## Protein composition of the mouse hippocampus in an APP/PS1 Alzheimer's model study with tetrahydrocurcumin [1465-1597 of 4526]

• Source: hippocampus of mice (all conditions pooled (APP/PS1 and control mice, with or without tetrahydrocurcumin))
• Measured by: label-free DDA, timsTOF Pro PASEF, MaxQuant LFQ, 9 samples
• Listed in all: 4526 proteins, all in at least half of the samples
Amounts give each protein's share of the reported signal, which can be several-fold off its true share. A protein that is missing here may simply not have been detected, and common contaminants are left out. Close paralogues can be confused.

Endoplasmic reticulum resident protein 29 (Erp29): 130 ppm; Peptidyl-prolyl cis-trans isomerase B (Ppib): 130 ppm; Cholesterol 24-hydroxylase (Cyp46a1): 130 ppm; Proteasome subunit alpha type-3 (Psma3): 130 ppm; UDP-glucose:glycoprotein glucosyltransferase 1 (Uggt1): 130 ppm; Serine/threonine-protein kinase SIK3 (Sik3): 130 ppm; Adapter Sh3bgrl (Sh3bgrl): 130 ppm, detected in 8 of 9; Laminin subunit gamma-1 (Lamc1): 130 ppm; Hyaluronan and proteoglycan link protein 4 (Hapln4): 130 ppm.
FAS-associated factor 2 (Faf2): 130 ppm; DCC-interacting protein 13-beta (Appl2): 130 ppm; Rabankyrin-5 (Ankfy1): 130 ppm; Tubulin-folding cofactor B (Tbcb): 130 ppm; MAP/microtubule affinity-regulating kinase 3 (Mark3): 130 ppm; Syntaxin-6 (Stx6): 130 ppm; Lamina-associated polypeptide 2, isoforms beta/delta/epsilon/gamma (Tmpo): 130 ppm; Neuronal membrane glycoprotein M6-a (Gpm6a): 130 ppm; Small glutamine-rich tetratricopeptide repeat-containing protein alpha (Sgta): 130 ppm.
Ketosamine-3-kinase (Fn3krp): 130 ppm; Protein C10 (Grcc10): 130 ppm; Breakpoint cluster region protein (Bcr): 130 ppm; Ubiquitin-conjugating enzyme E2 variant 1 (Ube2v1): 130 ppm; Tyrosine-protein kinase Fyn (Fyn): 130 ppm; 6-phosphogluconolactonase (Pgls): 130 ppm; Vacuolar protein sorting-associated protein 4A (Vps4a): 130 ppm; Nucleoprotein TPR (Tpr): 130 ppm; Catenin delta-1 (Ctnnd1): 130 ppm.
Neurotrimin (Ntm): 130 ppm; Solute carrier family 7 member 14 (Slc7a14): 130 ppm; Pyrroline-5-carboxylate reductase 3 (Pycr3): 130 ppm; Inactive phospholipase C-like protein 1 (Plcl1): 130 ppm; Programmed cell death protein 6 (Pdcd6): 130 ppm; Large ribosomal subunit protein eL38 (Rpl38): 130 ppm; Elongin-C (Eloc): 130 ppm; Serpin B6 (Serpinb6): 130 ppm; Solute carrier family 2, facilitated glucose transporter member 1 (Slc2a1): 130 ppm.
3-mercaptopyruvate sulfurtransferase (Mpst): 130 ppm; E3 ubiquitin-protein ligase NEDD4-like (Nedd4l): 130 ppm; MAGUK p55 subfamily member 3 (Mpp3): 130 ppm; Ermin (Ermn): 130 ppm; Protein argonaute-2 (Ago2): 130 ppm; GTP:AMP phosphotransferase AK3, mitochondrial (Ak3): 130 ppm; Kinase suppressor of Ras 1 (Ksr1): 130 ppm; Purine nucleoside phosphorylase (Pnp): 130 ppm; Coatomer subunit delta (Arcn1): 130 ppm.
[Pyruvate dehydrogenase [acetyl-transferring]]-phosphatase 1, mitochondrial (Pdp1): 130 ppm; Exocyst complex component 2 (Exoc2): 130 ppm; Fibronectin type III and SPRY domain-containing protein 1 (Fsd1): 130 ppm; RNA-binding protein Ro60 (RO60): 130 ppm; Sec1 family domain-containing protein 1 (Scfd1): 130 ppm; Ras-related protein Rab-3B (Rab3b): 130 ppm; Eukaryotic translation initiation factor 3 subunit C (Eif3c): 130 ppm; Arf-GAP domain and FG repeat-containing protein 1 (Agfg1): 130 ppm; Nucleolin (Ncl): 130 ppm.
Methylcrotonoyl-CoA carboxylase beta chain, mitochondrial (Mccc2): 130 ppm; von Willebrand factor A domain-containing protein 5A (Vwa5a): 130 ppm; Peptidyl-tRNA hydrolase 2, mitochondrial (Ptrh2): 130 ppm; Transportin-2 (Tnpo2): 130 ppm; Calcium uniporter protein, mitochondrial (Mcu): 130 ppm; AP-2 complex subunit sigma (Ap2s1): 130 ppm; Exopolyphosphatase PRUNE1 (Prune1): 130 ppm; Serine hydrolase RBBP9 (Rbbp9): 130 ppm; Calcium/calmodulin-dependent protein kinase kinase 1 (Camkk1): 130 ppm.
ADP-ribosylation factor 6 (Arf6): 130 ppm; Phosphorylated adapter RNA export protein (Phax): 130 ppm, detected in 5 of 9; Tyrosine-protein phosphatase non-receptor type 23 (Ptpn23): 130 ppm; Metaxin-1 (Mtx1): 130 ppm; Calcium/calmodulin-dependent protein kinase type IV (Camk4): 130 ppm; Neogenin (Neo1): 130 ppm; Ubiquitin carboxyl-terminal hydrolase MINDY-2 (Mindy2): 120 ppm; Acetyl-coenzyme A synthetase 2-like, mitochondrial (Acss1): 120 ppm; PALM2-AKAP2 fusion protein (Pakap): 120 ppm.
Wolframin (Wfs1): 120 ppm; Mitochondrial import inner membrane translocase subunit TIM44 (Timm44): 120 ppm; WD repeat-containing protein 48 (Wdr48): 120 ppm; Synapsin-3 (Syn3): 120 ppm; ATPase family AAA domain-containing protein 3A (Atad3a): 120 ppm; Vacuolar protein sorting-associated protein 16 homolog (Vps16): 120 ppm; Inositol polyphosphate 5-phosphatase OCRL (Ocrl): 120 ppm; Tripartite motif-containing protein 3 (Trim3): 120 ppm; Stathmin (Stmn1): 120 ppm.
Ceruloplasmin (Cp): 120 ppm; V-type proton ATPase subunit F (Atp6v1f): 120 ppm; Enoyl-[acyl-carrier-protein] reductase, mitochondrial (Mecr): 120 ppm; NAD-dependent malic enzyme, mitochondrial (Me2): 120 ppm; ELAV-like protein 3 (Elavl3): 120 ppm; Glycerophosphocholine cholinephosphodiesterase ENPP6 (Enpp6): 120 ppm; Transportin-3 (Tnpo3): 120 ppm; Four and a half LIM domains protein 1 (Fhl1): 120 ppm; Small ribosomal subunit protein eS1 (Rps3a): 120 ppm.
CYFIP-related Rac1 interactor A (Cyria): 120 ppm; Peroxisomal multifunctional enzyme type 2 (Hsd17b4): 120 ppm; Protein disulfide-isomerase TMX3 (Tmx3): 120 ppm; Actin nucleation-promoting factor WASL (Wasl): 120 ppm; Phosphoribosylformylglycinamidine synthase (Pfas): 120 ppm; Neuroendocrine convertase 2 (Pcsk2): 120 ppm; Proline-rich transmembrane protein 3 (Prrt3): 120 ppm; F-box only protein 41 (Fbxo41): 120 ppm; RNA binding motif protein, X-linked-like-1 (Rbmxl1/Rbmx): 120 ppm.
2-methoxy-6-polyprenyl-1,4-benzoquinol methylase, mitochondrial (Coq5): 120 ppm; Interleukin enhancer-binding factor 2 (Ilf2): 120 ppm; Methionine adenosyltransferase 2 subunit beta (Mat2b): 120 ppm; 5'(3')-deoxyribonucleotidase, cytosolic type (Nt5c): 120 ppm; MICOS complex subunit Mic25 (Chchd6): 120 ppm; Sorting nexin-1 (Snx1): 120 ppm; Retinol dehydrogenase 14 (Rdh14): 120 ppm; Hyccin 2 (Hycc2): 120 ppm; Importin-9 (Ipo9): 120 ppm.
EARP and GARP complex-interacting protein 1 (Eipr1): 120 ppm; Metabotropic glutamate receptor 2 (Grm2): 120 ppm; Serine/threonine-protein kinase 24 (Stk24): 120 ppm; Large ribosomal subunit protein uL16 (Rpl10/Rpl10l): 120 ppm; Perilipin-3 (Plin3): 120 ppm; Beta-hexosaminidase subunit beta (Hexb): 120 ppm; Girdin (Ccdc88a): 120 ppm; Eukaryotic translation initiation factor 2 subunit 1 (Eif2s1): 120 ppm; Delta-1-pyrroline-5-carboxylate synthase (Aldh18a1): 120 ppm.
3-phosphoinositide-dependent protein kinase 1 (Pdpk1): 120 ppm; AMP deaminase 2 (Ampd2): 120 ppm; D-aminoacyl-tRNA deacylase 1 (Dtd1): 120 ppm; Protein FAM162A (Fam162a): 120 ppm; Cytosolic purine 5'-nucleotidase (Nt5c2): 120 ppm; Protein FAM98B (Fam98b): 120 ppm; Trafficking protein particle complex subunit 10 (Trappc10): 120 ppm; Epsin-2 (Epn2): 120 ppm; Argininosuccinate lyase (Asl): 120 ppm.
Protein phosphatase 1 regulatory subunit 12A (Ppp1r12a): 120 ppm; Opalin (Opalin): 120 ppm; Isobutyryl-CoA dehydrogenase, mitochondrial (Acad8): 120 ppm; Apoptosis inhibitor 5 (Api5): 120 ppm; Serine/threonine-protein kinase LMTK3 (Lmtk3): 120 ppm; Exocyst complex component 8 (Exoc8): 120 ppm; cAMP-dependent protein kinase type I-beta regulatory subunit (Prkar1b): 120 ppm.